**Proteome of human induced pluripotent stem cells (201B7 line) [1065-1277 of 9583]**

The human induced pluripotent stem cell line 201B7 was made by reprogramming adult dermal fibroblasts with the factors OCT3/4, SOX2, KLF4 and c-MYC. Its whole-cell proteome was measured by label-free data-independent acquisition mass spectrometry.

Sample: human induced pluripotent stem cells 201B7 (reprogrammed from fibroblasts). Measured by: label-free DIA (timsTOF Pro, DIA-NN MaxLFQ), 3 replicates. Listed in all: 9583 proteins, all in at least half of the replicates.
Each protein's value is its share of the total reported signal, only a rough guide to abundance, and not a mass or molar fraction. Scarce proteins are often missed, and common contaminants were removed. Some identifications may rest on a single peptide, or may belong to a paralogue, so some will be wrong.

| gene | name | amount (%) |
| --- | --- | --- |
| GNPDA1 | Glucosamine-6-phosphate deaminase 1 | 0.02 |
| SRP72 | Signal recognition particle subunit SRP72 | 0.02 |
| COPS4 | COP9 signalosome complex subunit 4 | 0.02 |
| SF3B6 | Splicing factor 3B subunit 6 | 0.02 |
| RARS1 | Arginine--tRNA ligase, cytoplasmic | 0.02 |
| PRPF6 | Pre-mRNA-processing factor 6 | 0.02 |
| ZCCHC3 | Zinc finger CCHC domain-containing protein 3 | 0.02 |
| RAB18 | Ras-related protein Rab-18 | 0.02 |
| RIF1 | Telomere-associated protein RIF1 | 0.02 |
| CNPY2 | Protein canopy homolog 2 | 0.02 |
| PDXDC1 | Pyridoxal-dependent decarboxylase domain-containing protein 1 | 0.02 |
| CISD2 | CDGSH iron-sulfur domain-containing protein 2 | 0.02 |
| HNRNPR | Heterogeneous nuclear ribonucleoprotein R | 0.02 |
| NUCB1 | Nucleobindin-1 | 0.02 |
| TNKS1BP1 | 182 kDa tankyrase-1-binding protein | 0.02 |
| ENSA | Alpha-endosulfine | 0.02 |
| ARPC3 | Actin-related protein 2/3 complex subunit 3 | 0.02 |
| NFYC | Nuclear transcription factor Y subunit gamma | 0.02 |
| RRM2 | Ribonucleoside-diphosphate reductase subunit M2 | 0.02 |
| SRPRB | Signal recognition particle receptor subunit beta | 0.02 |
| SAMHD1 | Deoxynucleoside triphosphate triphosphohydrolase SAMHD1 | 0.02 |
| PFDN6 | Prefoldin subunit 6 | 0.02 |
| TRIP13 | Pachytene checkpoint protein 2 homolog | 0.02 |
| WDR77 | Methylosome protein WDR77 | 0.02 |
| SCFD1 | Sec1 family domain-containing protein 1 | 0.02 |
| GRHPR | Glyoxylate reductase/hydroxypyruvate reductase | 0.02 |
| ATP1B1 | Sodium/potassium-transporting ATPase subunit beta-1 | 0.02 |
| USO1 | General vesicular transport factor p115 | 0.02 |
| DYNLRB1 | Dynein light chain roadblock-type 1 | 0.02 |
| ACO1 | Cytoplasmic aconitate hydratase | 0.02 |
| NDUFA11 | NADH dehydrogenase [ubiquinone] 1 alpha subcomplex subunit 11 | 0.02 |
| CHLSN | Protein cholesin | 0.019 |
| GDI1 | Rab GDP dissociation inhibitor alpha | 0.019 |
| EML4 | Echinoderm microtubule-associated protein-like 4 | 0.019 |
| CKAP4 | Cytoskeleton-associated protein 4 | 0.019 |
| SH3BGRL3 | SH3 domain-binding glutamic acid-rich-like protein 3 | 0.019 |
| NDUFAB1 | Acyl carrier protein, mitochondrial | 0.019 |
| RFC2 | Replication factor C subunit 2 | 0.019 |
| PSMG2 | Proteasome assembly chaperone 2 | 0.019 |
| BYSL | Bystin | 0.019 |
| GCA | Grancalcin | 0.019 |
| PPIG | Peptidyl-prolyl cis-trans isomerase G | 0.019 |
| UROD | Uroporphyrinogen decarboxylase | 0.019 |
| STT3A | Dolichyl-diphosphooligosaccharide--protein glycosyltransferase subunit STT3A | 0.019 |
| PYCR1 | Pyrroline-5-carboxylate reductase 1, mitochondrial | 0.019 |
| VSNL1 | Visinin-like protein 1 | 0.019 |
| CCDC124 | Coiled-coil domain-containing protein 124 | 0.019 |
| LTA4H | Leukotriene A-4 hydrolase | 0.019 |
| DNAJB1 | DnaJ homolog subfamily B member 1 | 0.019 |
| ALDH9A1 | 4-trimethylaminobutyraldehyde dehydrogenase | 0.019 |
| HNRNPD | Heterogeneous nuclear ribonucleoprotein D0 | 0.019 |
| SART3 | Spliceosome associated factor 3, U4/U6 recycling protein | 0.019 |
| ZIC2 | Zinc finger protein ZIC 2 | 0.019 |
| EBNA1BP2 | Probable rRNA-processing protein EBP2 | 0.019 |
| PNO1 | RNA-binding protein PNO1 | 0.019 |
| DNAJB4 | DnaJ homolog subfamily B member 4 | 0.019 |
| TSTD1 | Thiosulfate:glutathione sulfurtransferase | 0.019 |
| PHPT1 | 14 kDa phosphohistidine phosphatase | 0.019 |
| NAE1 | NEDD8-activating enzyme E1 regulatory subunit | 0.019 |
| MYBBP1A | Myb-binding protein 1A | 0.019 |
| DPY30 | Protein dpy-30 homolog | 0.019 |
| FAM98B | Protein FAM98B | 0.019 |
| YTHDF2 | YTH domain-containing family protein 2 | 0.019 |
| TIMM23 | Mitochondrial import inner membrane translocase subunit Tim23 | 0.019 |
| VASP | Vasodilator-stimulated phosphoprotein | 0.019 |
| CBX1 | Chromobox protein homolog 1 | 0.019 |
| NUP160 | Nuclear pore complex protein Nup160 | 0.019 |
| ADD1 | Alpha-adducin | 0.019 |
| GTF3C5 | General transcription factor 3C polypeptide 5 | 0.019 |
| CYRIB | CYFIP-related Rac1 interactor B | 0.019 |
| ARHGAP1 | Rho GTPase-activating protein 1 | 0.019 |
| PBDC1 | Protein PBDC1 | 0.019 |
| NUTF2 | Nuclear transport factor 2 | 0.019 |
| HNRNPH2 | Heterogeneous nuclear ribonucleoprotein H2 | 0.019 |
| DHX36 | ATP-dependent DNA/RNA helicase DHX36 | 0.019 |
| ATP6V1A | V-type proton ATPase catalytic subunit A | 0.019 |
| SMC1A | Structural maintenance of chromosomes protein 1A | 0.019 |
| CIAPIN1 | Anamorsin | 0.019 |
| DLAT | Dihydrolipoyllysine-residue acetyltransferase component of pyruvate dehydrogenase complex, mitochondrial | 0.019 |
| PRPF4 | U4/U6 small nuclear ribonucleoprotein Prp4 | 0.019 |
| ACTR1A | Alpha-centractin | 0.019 |
| CAPG | Macrophage-capping protein | 0.019 |
| GTF2F2 | General transcription factor IIF subunit 2 | 0.019 |
| SRP54 | Signal recognition particle subunit SRP54 | 0.019 |
| SEC24C | Protein transport protein Sec24C | 0.019 |
| RCN1 | Reticulocalbin-1 | 0.019 |
| NCSTN | Nicastrin | 0.019 |
| HEATR1 | HEAT repeat-containing protein 1 | 0.019 |
| WBP11 | WW domain-binding protein 11 | 0.019 |
| ADISSP | Adipose-secreted signaling protein | 0.019 |
| MRPL39 | Large ribosomal subunit protein mL39 | 0.019 |
| TBCE | Tubulin-specific chaperone E | 0.019 |
| LTN1 | E3 ubiquitin-protein ligase listerin | 0.019 |
| GEMIN5 | Gem-associated protein 5 | 0.018 |
| NAMPT | Nicotinamide phosphoribosyltransferase | 0.018 |
| COPZ1 | Coatomer subunit zeta-1 | 0.018 |
| TIMM44 | Mitochondrial import inner membrane translocase subunit TIM44 | 0.018 |
| PFKM | ATP-dependent 6-phosphofructokinase, muscle type | 0.018 |
| RAB5C | Ras-related protein Rab-5C | 0.018 |
| ALG3 | Dol-P-Man:Man(5)GlcNAc(2)-PP-Dol alpha-1,3-mannosyltransferase | 0.018 |
| HP1BP3 | Heterochromatin protein 1-binding protein 3 | 0.018 |
| GRIPAP1 | GRIP1-associated protein 1 | 0.018 |
| VAPB | Vesicle-associated membrane protein-associated protein B/C | 0.018 |
| PSMF1 | Proteasome inhibitor PI31 subunit | 0.018 |
| DCTN2 | Dynactin subunit 2 | 0.018 |
| IGF2R | Cation-independent mannose-6-phosphate receptor | 0.018 |
| NUP107 | Nuclear pore complex protein Nup107 | 0.018 |
| MTA3 | Metastasis-associated protein MTA3 | 0.018 |
| AAAS | Aladin | 0.018 |
| SPTBN1 | Spectrin beta chain, non-erythrocytic 1 | 0.018 |
| CTNNA1 | Catenin alpha-1 | 0.018 |
| GLUD1 | Glutamate dehydrogenase 1, mitochondrial | 0.018 |
| RRP12 | RRP12-like protein | 0.018 |
| SELENOI | Ethanolaminephosphotransferase 1 | 0.018 |
| NES | Nestin | 0.018 |
| SGTA | Small glutamine-rich tetratricopeptide repeat-containing protein alpha | 0.018 |
| SAE1 | SUMO-activating enzyme subunit 1 | 0.018 |
| RAE1 | mRNA export factor RAE1 | 0.018 |
| EIF4A2 | Eukaryotic initiation factor 4A-II | 0.018 |
| TRMT10C | tRNA methyltransferase 10 homolog C | 0.018 |
| SPCS1 | Signal peptidase complex subunit 1 | 0.018 |
| AAMP | Angio-associated migratory cell protein | 0.018 |
| BLVRB | Flavin reductase (NADPH) | 0.018 |
| ATP6V1E1 | V-type proton ATPase subunit E 1 | 0.018 |
| EIF3J | Eukaryotic translation initiation factor 3 subunit J | 0.018 |
| AP3B1 | AP-3 complex subunit beta-1 | 0.018 |
| SNRPA | U1 small nuclear ribonucleoprotein A | 0.018 |
| NOB1 | RNA-binding protein NOB1 | 0.018 |
| RAVER1 | Ribonucleoprotein PTB-binding 1 | 0.018 |
| CPSF7 | Cleavage and polyadenylation specificity factor subunit 7 | 0.018 |
| SEC61B | Protein transport protein Sec61 subunit beta | 0.018 |
| KDM3B | Lysine-specific demethylase 3B | 0.018 |
| COPG2 | Coatomer subunit gamma-2 | 0.018 |
| EIF2AK2 | Interferon-induced, double-stranded RNA-activated protein kinase | 0.018 |
| GPX4 | Phospholipid hydroperoxide glutathione peroxidase GPX4 | 0.018 |
| SSR3 | Translocon-associated protein subunit gamma | 0.018 |
| IWS1 | Protein IWS1 homolog | 0.018 |
| PGM3 | Phosphoacetylglucosamine mutase | 0.018 |
| HELLS | Lymphoid-specific helicase | 0.018 |
| MTCH2 | Mitochondrial carrier homolog 2 | 0.018 |
| PSME2 | Proteasome activator complex subunit 2 | 0.018 |
| SNRNP40 | U5 small nuclear ribonucleoprotein 40 kDa protein | 0.018 |
| POLR2C | DNA-directed RNA polymerase II subunit RPB3 | 0.018 |
| NHP2 | H/ACA ribonucleoprotein complex subunit 2 | 0.018 |
| SMARCE1 | SWI/SNF-related matrix-associated actin-dependent regulator of chromatin subfamily E member 1 | 0.018 |
| GTF3C1 | General transcription factor 3C polypeptide 1 | 0.018 |
| PITPNB | Phosphatidylinositol transfer protein beta isoform | 0.018 |
| LAMP1 | Lysosome-associated membrane glycoprotein 1 | 0.018 |
| RNPEP | Aminopeptidase B | 0.018 |
| MAP7 | Ensconsin | 0.018 |
| UFD1 | Ubiquitin recognition factor in ER-associated degradation protein 1 | 0.018 |
| MTX1 | Metaxin-1 | 0.018 |
| HNRNPLL | Heterogeneous nuclear ribonucleoprotein L-like | 0.018 |
| CRMP1 | Dihydropyrimidinase-related protein 1 | 0.017 |
| NUP155 | Nuclear pore complex protein Nup155 | 0.017 |
| DRAP1 | Dr1-associated corepressor | 0.017 |
| SMPDL3B | Acid sphingomyelinase-like phosphodiesterase 3b | 0.017 |
| ATP6V0D1 | V-type proton ATPase subunit d 1 | 0.017 |
| SLC25A4 | ADP/ATP translocase 1 | 0.017 |
| CTNND1 | Catenin delta-1 | 0.017 |
| FUBP3 | Far upstream element-binding protein 3 | 0.017 |
| XPNPEP1 | Xaa-Pro aminopeptidase 1 | 0.017 |
| NTPCR | Cancer-related nucleoside-triphosphatase | 0.017 |
| OGDH | 2-oxoglutarate dehydrogenase complex component E1 | 0.017 |
| TMEM43 | Transmembrane protein 43 | 0.017 |
| SF1 | Splicing factor 1 | 0.017 |
| CHMP4B | Charged multivesicular body protein 4b | 0.017 |
| DYNLL1 | Dynein light chain 1, cytoplasmic | 0.017 |
| MANF | Mesencephalic astrocyte-derived neurotrophic factor | 0.017 |
| RO60 | RNA-binding protein RO60 | 0.017 |
| HADH | Hydroxyacyl-coenzyme A dehydrogenase, mitochondrial | 0.017 |
| SREK1 | Splicing regulatory glutamine/lysine-rich protein 1 | 0.017 |
| DNPH1 | 5-hydroxymethyl-dUMP N-hydrolase | 0.017 |
| XXYLT1 | Xyloside xylosyltransferase 1 | 0.017 |
| BOP1 | Ribosome biogenesis protein BOP1 | 0.017 |
| ERLIN2 | Erlin-2 | 0.017 |
| NOSIP | Nitric oxide synthase-interacting protein | 0.017 |
| EXOSC1 | Exosome complex component CSL4 | 0.017 |
| DYNC1LI1 | Cytoplasmic dynein 1 light intermediate chain 1 | 0.017 |
| TOMM34 | Mitochondrial import receptor subunit TOM34 | 0.017 |
| NLE1 | Notchless protein homolog 1 | 0.017 |
| EIF2A | Eukaryotic translation initiation factor 2A | 0.017 |
| NDUFA9 | NADH dehydrogenase [ubiquinone] 1 alpha subcomplex subunit 9, mitochondrial | 0.017 |
| SF3A1 | Splicing factor 3A subunit 1 | 0.017 |
| LAP3 | Cytosol aminopeptidase | 0.017 |
| NDUFA13 | NADH dehydrogenase [ubiquinone] 1 alpha subcomplex subunit 13 | 0.017 |
| ALDH4A1 | Delta-1-pyrroline-5-carboxylate dehydrogenase, mitochondrial | 0.017 |
| TJP2 | Tight junction protein 2 | 0.017 |
| PAK2 | Serine/threonine-protein kinase PAK 2 | 0.017 |
| COPG1 | Coatomer subunit gamma-1 | 0.017 |
| PRCP | Lysosomal Pro-X carboxypeptidase | 0.017 |
| NDUFA2 | NADH dehydrogenase [ubiquinone] 1 alpha subcomplex subunit 2 | 0.017 |
| ECI1 | Enoyl-CoA delta isomerase 1, mitochondrial | 0.017 |
| THUMPD1 | THUMP domain-containing protein 1 | 0.017 |
| CHERP | Calcium homeostasis endoplasmic reticulum protein | 0.017 |
| ATP6V1B2 | V-type proton ATPase subunit B, brain isoform | 0.017 |
| GRSF1 | G-rich sequence factor 1 | 0.017 |
| MGST3 | Glutathione S-transferase 3, mitochondrial | 0.017 |
| SLTM | SAFB-like transcription modulator | 0.017 |
| NDUFB10 | NADH dehydrogenase [ubiquinone] 1 beta subcomplex subunit 10 | 0.017 |
| VRK1 | Serine/threonine-protein kinase VRK1 | 0.017 |
| PGP | Glycerol-3-phosphate phosphatase | 0.017 |
| SF3A2 | Splicing factor 3A subunit 2 | 0.017 |
| DIS3 | Exosome complex exonuclease RRP44 | 0.017 |
| FERMT2 | Fermitin family homolog 2 | 0.017 |
| GTPBP1 | GTP-binding protein 1 | 0.017 |
| PHF5A | PHD finger-like domain-containing protein 5A | 0.017 |
| SPARC | SPARC | 0.017 |
| AP2M1 | AP-2 complex subunit mu | 0.017 |
| PWP2 | Periodic tryptophan protein 2 homolog | 0.017 |
| ERP44 | Endoplasmic reticulum resident protein 44 | 0.017 |
| GARS1 | Glycine--tRNA ligase | 0.017 |
| CLPTM1 | Putative lipid scramblase CLPTM1 | 0.017 |